## Macaca fascicularis RMDN3 – Regulator of microtubule dynamics 3

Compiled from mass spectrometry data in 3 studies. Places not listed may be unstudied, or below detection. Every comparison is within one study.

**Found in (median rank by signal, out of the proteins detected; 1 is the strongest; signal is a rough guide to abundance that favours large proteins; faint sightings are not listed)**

* liver — #1700 of 4300 (1 study)
* spinal cord — #1900 of 5200 (1 study)
* cerebral cortex — #2200 of 5300 (1 study)

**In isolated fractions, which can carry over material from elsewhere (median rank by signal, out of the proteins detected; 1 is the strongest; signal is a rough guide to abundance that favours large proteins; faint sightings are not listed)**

* cerebral cortex, synaptosomes — #1700 of 7900 (1 study)